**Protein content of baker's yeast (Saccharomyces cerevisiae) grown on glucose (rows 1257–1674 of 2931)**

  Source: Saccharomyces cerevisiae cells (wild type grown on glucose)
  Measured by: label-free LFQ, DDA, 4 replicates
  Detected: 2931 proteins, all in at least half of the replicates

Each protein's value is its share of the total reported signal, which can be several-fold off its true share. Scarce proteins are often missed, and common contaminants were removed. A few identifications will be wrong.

SDS24 [P38314]: 49 ppm; MCY1 [P53206]: 49 ppm; UTP9 [P38882]: 49 ppm; TMA46 [Q12000]: 48 ppm; MAM33 [P40513]: 48 ppm; TCD2 [P36101]: 48 ppm; VMA3 [P25515]: 48 ppm, seen in 3 of 4; YER134C [P40081]: 48 ppm; MNN1 [P39106]: 48 ppm; YFH7 [P43591]: 48 ppm, seen in 3 of 4; LSB3 [P43603]: 48 ppm; NMD5 [P46970]: 48 ppm; CNA1 [P23287]: 48 ppm; RPN13 [O13563]: 48 ppm; NOP6 [Q07623]: 48 ppm; RLF2 [Q12495]: 47 ppm; HCA4 [P20448]: 47 ppm; TIF4632 [P39936]: 47 ppm; GPI16 [P38875]: 47 ppm; VCX1 [Q99385]: 47 ppm; NHP6A [P11632]: 47 ppm; GCD10 [P41814]: 47 ppm; AOS1 [Q06624]: 47 ppm.
PTM1 [P32857]: 47 ppm; SOL2 [P37262]: 47 ppm; EBP2 [P36049]: 47 ppm; YKR070W [P36151]: 47 ppm; YJU3 [P28321]: 47 ppm; ARC15 [P40518]: 47 ppm; TOM71 [P38825]: 46 ppm; AFG2 [P32794]: 46 ppm; VPS4 [P52917]: 46 ppm; DUS4 [Q06063]: 46 ppm; ISW1 [P38144]: 46 ppm; YNL208W [P40159]: 46 ppm; NAB2 [P32505]: 46 ppm; GNA1 [P43577]: 46 ppm; HEL2 [Q05580]: 46 ppm; RRP6 [Q12149]: 46 ppm; GCD14 [P46959]: 46 ppm; VPS35 [P34110]: 46 ppm; CKA1 [P15790]: 46 ppm; MET12 [P46151]: 45 ppm; RFC5 [P38251]: 45 ppm; TFS1 [P14306]: 45 ppm; PAN6 [P40459]: 45 ppm.
URE2 [P23202]: 45 ppm; SEC66 [P33754]: 45 ppm; NPL4 [P33755]: 45 ppm; RPB11 [P38902]: 45 ppm; NAB3 [P38996]: 45 ppm; GNP1 [P48813]: 45 ppm; YPK2 [P18961]: 45 ppm; ALE1 [Q08548]: 45 ppm; RSA4 [P25382]: 45 ppm; CTF4 [Q01454]: 44 ppm; COX2 [P00410]: 44 ppm; PSP2 [P50109]: 44 ppm; CYT1 [P07143]: 44 ppm; LSM12 [P38828]: 44 ppm; PRP8 [P33334]: 44 ppm; GCN2 [P15442]: 44 ppm; TYR1 [P20049]: 44 ppm; COX1 [P00401]: 43 ppm, seen in 3 of 4; KAP122 [P32767]: 43 ppm; MPD2 [Q99316]: 43 ppm; IPI3 [P53877]: 43 ppm; CMK2 [P22517]: 43 ppm; KAP114 [P53067]: 43 ppm.
URB2 [P47108]: 43 ppm; PBR1 [P53878]: 43 ppm; APL2 [P36000]: 43 ppm; ZTA1 [P38230]: 43 ppm; MIC10 [Q96VH5]: 42 ppm; UBP14 [P38237]: 42 ppm; SSO1 [P32867]: 42 ppm; YIL108W [P40483]: 42 ppm; YPT31 [P38555]: 42 ppm; HSP26 [P15992]: 42 ppm; ESF1 [Q06344]: 42 ppm; GET2 [P40056]: 42 ppm; ECM15 [P35195]: 42 ppm; ROK1 [P45818]: 42 ppm; PHO90 [P39535]: 42 ppm; DOM34 [P33309]: 42 ppm; NUP60 [P39705]: 42 ppm; FDC1 [Q03034]: 42 ppm; YNL115C [P53925]: 41 ppm; PST1 [Q12355]: 41 ppm, seen in 3 of 4; APM3 [P38153]: 41 ppm; KAP120 [Q02932]: 41 ppm; GAS3 [Q03655]: 41 ppm.
SPC2 [Q04969]: 41 ppm; DJP1 [P40564]: 41 ppm; LEC1 [Q06839]: 41 ppm; RSM23 [Q01163]: 41 ppm; EHD3 [P28817]: 41 ppm; LCB4 [Q12246]: 41 ppm; DBP10 [Q12389]: 41 ppm; CEG1 [Q01159]: 41 ppm; RPL40A/RPL40B/UBI4 [P0CH08]: 41 ppm; CKS1 [P20486]: 41 ppm; ATG27 [P46989]: 40 ppm; SGT1 [Q08446]: 40 ppm; MRS6 [P32864]: 40 ppm; MGM101 [P32787]: 40 ppm; EMC4 [P53073]: 40 ppm; YBR096W [P38256]: 40 ppm; CDC1 [P40986]: 40 ppm; DFR1 [P07807]: 40 ppm; KRE5 [P22023]: 40 ppm; SCJ1 [P25303]: 40 ppm; NOC3 [Q07896]: 40 ppm; RNQ1 [P25367]: 40 ppm; RPO31 [P04051]: 40 ppm.
SDO1 [Q07953]: 40 ppm; SOL1 [P50278]: 40 ppm; NUP170 [P38181]: 40 ppm; PIC2 [P40035]: 39 ppm; BRE1 [Q07457]: 39 ppm; RFA2 [P26754]: 39 ppm; ALG12 [P53730]: 39 ppm; UBA2 [P52488]: 39 ppm; EFM1 [P38732]: 39 ppm; GPI17 [Q04080]: 39 ppm; NOP9 [P47077]: 39 ppm; GAA1 [P39012]: 39 ppm; BUL2 [Q03758]: 39 ppm; MET18 [P40469]: 39 ppm; RAP1 [P11938]: 39 ppm; SYH1 [Q02875]: 39 ppm; MET5 [P47169]: 39 ppm; BMS1 [Q08965]: 39 ppm; GIN4 [Q12263]: 39 ppm; YGR111W [P53265]: 38 ppm; PHO91 [P27514]: 38 ppm; GPI8 [P49018]: 38 ppm; YIM1 [P28625]: 38 ppm.
ECT1 [P33412]: 38 ppm; SIT4 [P20604]: 38 ppm; MAS1 [P10507]: 38 ppm; DRE2 [P36152]: 38 ppm; TRL1 [P09880]: 38 ppm; THO1 [P40040]: 38 ppm; NSG2 [P53898]: 38 ppm; FAP7 [Q12055]: 38 ppm; VAN1 [P23642]: 38 ppm; SCW10 [Q04951]: 38 ppm; FOL1 [P53848]: 38 ppm; GPA1 [P08539]: 37 ppm; TED1 [P40533]: 37 ppm; RFC3 [P38629]: 37 ppm; DSD1 [P53095]: 37 ppm; NOT5 [Q12514]: 37 ppm; PSG1 [P36081]: 37 ppm; RET1 [P22276]: 37 ppm; NUP84 [P52891]: 37 ppm; ATP17 [Q06405]: 37 ppm; SAM50 [P53969]: 37 ppm; UBC9 [P50623]: 37 ppm; INM1 [P38710]: 37 ppm.
MDE1 [P47095]: 37 ppm; COX6 [P00427]: 37 ppm; PAP1 [P29468]: 37 ppm; TRX3 [P25372]: 37 ppm; HRK1 [Q08732]: 37 ppm; PET10 [P36139]: 37 ppm; HXT1 [P32465]: 37 ppm; GCG1 [P32656]: 36 ppm; CYC1 [P00044]: 36 ppm; PGA2 [P53903]: 36 ppm; GUT1 [P32190]: 36 ppm; NOP15 [P53927]: 36 ppm; YPL067C [Q02754]: 36 ppm; SMI1 [P32566]: 36 ppm; YJR142W [P47173]: 36 ppm; IMO32 [P53219]: 36 ppm; MSC6 [Q08818]: 36 ppm; MSC1 [Q03104]: 36 ppm; LSM7 [P53905]: 36 ppm; SIL1 [Q08199]: 36 ppm; SIN4 [P32259]: 36 ppm; EMC5 [P40540]: 36 ppm; UTH1 [P36135]: 36 ppm.
TAF5 [P38129]: 36 ppm; CKB2 [P38930]: 36 ppm; SEC72 [P39742]: 35 ppm; TVP18 [Q04767]: 35 ppm; FRE1 [P32791]: 35 ppm; GYP5 [Q12344]: 35 ppm; DAP2 [P18962]: 35 ppm; RFC4 [P40339]: 35 ppm; ADR1 [P07248]: 35 ppm; HER1 [Q12276]: 35 ppm; SEH1 [P53011]: 35 ppm; YDR248C [Q03786]: 35 ppm; YET3 [Q07451]: 35 ppm; DPH2 [P32461]: 35 ppm; NDC1 [P32500]: 35 ppm; SNL1 [P40548]: 35 ppm; YVH1 [Q02256]: 35 ppm; ADI1 [Q03677]: 35 ppm; YME2 [P32843]: 35 ppm; TRM732 [Q03496]: 35 ppm; YDR391C [Q04170]: 35 ppm; YPR172W [Q06608]: 35 ppm; YRB2 [P40517]: 35 ppm.
NOB1 [Q08444]: 35 ppm; NHP6B [P11633]: 34 ppm; VTI1 [Q04338]: 34 ppm; SFB2 [P53953]: 34 ppm; ERG7 [P38604]: 34 ppm; SEC3 [P33332]: 34 ppm; MEC1 [P38111]: 34 ppm, seen in 2 of 4; GSH1 [P32477]: 34 ppm; RCL1 [Q08096]: 34 ppm; NUP85 [P46673]: 34 ppm; CNS1 [P33313]: 34 ppm; COX15 [P40086]: 34 ppm; YKL100C [P34248]: 34 ppm; YMR295C [Q03559]: 34 ppm; RTC3 [P38804]: 34 ppm; RPF1 [P38805]: 34 ppm; NET1 [P47035]: 34 ppm; SHE3 [P38272]: 34 ppm; TAF6 [P53040]: 33 ppm; HSP42 [Q12329]: 33 ppm; PBS2 [P08018]: 33 ppm; SCH9 [P11792]: 33 ppm; LSM2 [P38203]: 33 ppm.
ISN1 [Q99312]: 33 ppm; SHR3 [Q02774]: 33 ppm; HUB1 [Q6Q546]: 33 ppm; RIB1 [P38066]: 33 ppm; RPO41 [P13433]: 33 ppm; ELO1 [P39540]: 33 ppm; YCH1 [P42937]: 33 ppm; SLT2 [Q00772]: 33 ppm; MDG1 [P53885]: 33 ppm; MRPL1 [Q04599]: 33 ppm; RFC2 [P40348]: 33 ppm; URM1 [P40554]: 33 ppm, seen in 3 of 4; PAM1 [P37304]: 33 ppm; ATG42 [P38109]: 33 ppm; RMT2 [Q03305]: 33 ppm; YGL082W [P53155]: 33 ppm; PTC5 [Q12511]: 33 ppm; CBC2 [Q08920]: 33 ppm; PLP2 [Q12017]: 33 ppm; TMA17 [Q12513]: 33 ppm; SUC2 [P00724]: 32 ppm; YBL055C [P34220]: 32 ppm; TMA64 [Q04600]: 32 ppm.
FSH3 [Q99369]: 32 ppm; SPE2 [P21182]: 32 ppm; MCD4 [P36051]: 32 ppm; COG6 [P53959]: 32 ppm; NDI1 [P32340]: 32 ppm; RSC9 [Q03124]: 32 ppm; MSH2 [P25847]: 32 ppm; UGA2 [P38067]: 32 ppm; SWD2 [P36104]: 32 ppm; YPT6 [Q99260]: 32 ppm; VID27 [P40157]: 32 ppm; RBK1 [P25332]: 32 ppm; SEC12 [P11655]: 31 ppm; SYO1 [Q07395]: 31 ppm; ALG2 [P43636]: 31 ppm; NUP49 [Q02199]: 31 ppm; OM14 [P38325]: 31 ppm; DUS1 [P53759]: 31 ppm, seen in 3 of 4; YAR1 [P46683]: 31 ppm; LSB5 [P25369]: 31 ppm; LSM6 [Q06406]: 31 ppm; RPC19 [P28000]: 31 ppm; PAM17 [P36147]: 31 ppm.
YBP1 [P38315]: 31 ppm; YLR287C [Q05881]: 31 ppm; ATF2 [P53296]: 31 ppm; UTP15 [Q04305]: 31 ppm; RSN1 [Q03516]: 31 ppm; CYR1 [P08678]: 31 ppm; ATP15 [P21306]: 31 ppm; YDL144C [Q07589]: 31 ppm; PTK2 [P47116]: 31 ppm; NPY1 [P53164]: 31 ppm; ARP5 [P53946]: 31 ppm; MRP7 [P12687]: 31 ppm; HIS2 [P38635]: 30 ppm; UTP25 [P40498]: 30 ppm; TSR4 [P25040]: 30 ppm; SPC3 [Q12133]: 30 ppm; AAC1 [P04710]: 30 ppm; LIP1 [Q03579]: 30 ppm; SER3 [P40054]: 30 ppm; NVJ2 [Q06833]: 30 ppm; MCM6 [P53091]: 30 ppm; RHO5 [P53879]: 30 ppm; COY1 [P34237]: 30 ppm.
ALG11 [P53954]: 30 ppm; PAM16 [P42949]: 30 ppm; MRPL15 [P36523]: 30 ppm; YBR137W [P38276]: 30 ppm; PUS4 [P48567]: 30 ppm; SED4 [P25365]: 30 ppm; MAD2 [P40958]: 30 ppm; TFG1 [P41895]: 30 ppm; PAC10 [P48363]: 30 ppm; RSR1 [P13856]: 30 ppm; SSP120 [P39931]: 30 ppm; NRD1 [P53617]: 30 ppm; GOS1 [P38736]: 30 ppm; BRR2 [P32639]: 30 ppm; MCM4 [P30665]: 30 ppm; LAA1 [P39526]: 30 ppm; SDH2 [P21801]: 30 ppm; AIM24 [P47127]: 30 ppm; NAM9 [P27929]: 30 ppm; MBA1 [P38300]: 29 ppm; PBY1 [P38254]: 29 ppm; RCN2 [Q12044]: 29 ppm; SOP4 [P39543]: 29 ppm.
KTI12 [P34253]: 29 ppm; CAB1 [Q04430]: 29 ppm; ACP1 [P32463]: 29 ppm; YLR419W [Q06698]: 29 ppm; KIN1 [P13185]: 29 ppm; TRM112 [P53738]: 29 ppm; MCX1 [P38323]: 29 ppm; MSH6 [Q03834]: 29 ppm; SNQ2 [P32568]: 29 ppm; YGR117C [P53270]: 29 ppm; FYV8 [P46949]: 29 ppm; ATP20 [Q12233]: 29 ppm; CDC36 [P06100]: 29 ppm; POL1 [P13382]: 29 ppm; RPB3 [P16370]: 29 ppm; NOP10 [Q6Q547]: 29 ppm; RRP4 [P38792]: 29 ppm; YDR476C [Q03362]: 29 ppm; GIR2 [Q03768]: 29 ppm; ARP9 [Q05123]: 29 ppm; LIP5 [P32875]: 29 ppm; POM33 [Q12164]: 29 ppm; SPT7 [P35177]: 29 ppm.
CTR86 [P25355]: 29 ppm; RAD27 [P26793]: 28 ppm; YIR035C [P40579]: 28 ppm; RAM2 [P29703]: 28 ppm; MRP13 [P12686]: 28 ppm; REG1 [Q00816]: 28 ppm; EAP1 [P36041]: 28 ppm; MRPL3 [P36516]: 28 ppm; AVL9 [Q12500]: 28 ppm; NBR9 [Q08954]: 28 ppm; BOL1 [Q3E793]: 28 ppm; UBX2 [Q04228]: 28 ppm; RRP43 [P25359]: 28 ppm; SAP190 [P36123]: 28 ppm; ARE2 [P53629]: 28 ppm; MVP1 [P40959]: 28 ppm; PTA1 [Q01329]: 28 ppm; SPB1 [P25582]: 28 ppm; NNR2 [P36059]: 28 ppm; NAT5 [Q08689]: 28 ppm; NOP16 [P40007]: 28 ppm; MYO4 [P32492]: 28 ppm; PFF1 [P38244]: 28 ppm.
MNS1 [P32906]: 28 ppm; YLR460C [P54007]: 28 ppm; ALG5 [P40350]: 27 ppm; UFD1 [P53044]: 27 ppm; ISD11 [Q6Q560]: 27 ppm; YHR112C [P38716]: 27 ppm; DUG2 [P38149]: 27 ppm; SEC22 [P22214]: 27 ppm; DFM1 [Q12743]: 27 ppm; ECM25 [P32525]: 27 ppm; GUP1 [P53154]: 27 ppm; TIM11 [P81449]: 27 ppm; YPR063C [Q12160]: 27 ppm; MRP51 [Q02950]: 27 ppm; REX2 [P54964]: 27 ppm; GPM2 [Q12008]: 27 ppm; PAF1 [P38351]: 27 ppm; STE4 [P18851]: 27 ppm; SMY2 [P32909]: 27 ppm; RSM24 [Q03976]: 27 ppm; PGC1 [Q08959]: 27 ppm; PPN1 [Q04119]: 27 ppm; ENT5 [Q03769]: 27 ppm.
ENT2 [Q05785]: 27 ppm; ERP2 [P39704]: 27 ppm; TFC7 [Q12415]: 27 ppm; DYN2 [Q02647]: 27 ppm; SMF3 [Q12078]: 27 ppm; OST2 [P46964]: 27 ppm; MRP1 [P10662]: 26 ppm; PWP2 [P25635]: 26 ppm; YLH47 [Q06493]: 26 ppm; AGE2 [P40529]: 26 ppm; RAI1 [P53063]: 26 ppm; NUT1 [P53114]: 26 ppm; RPL37B [P51402]: 26 ppm; YNL035C [P53962]: 26 ppm; RTT10 [Q08924]: 26 ppm; HDA1 [P53973]: 26 ppm; PHO3 [P24031]: 26 ppm; MCM2 [P29469]: 26 ppm; SWI1 [P09547]: 26 ppm, seen in 3 of 4; IRA1 [P18963]: 26 ppm; DPH6 [Q12429]: 26 ppm; FMN1 [Q03778]: 26 ppm; CGI121 [Q03705]: 26 ppm.
MRPS8 [Q03799]: 26 ppm; HSP12 [P22943]: 26 ppm; PCK1 [P10963]: 26 ppm; MAK16 [P10962]: 26 ppm.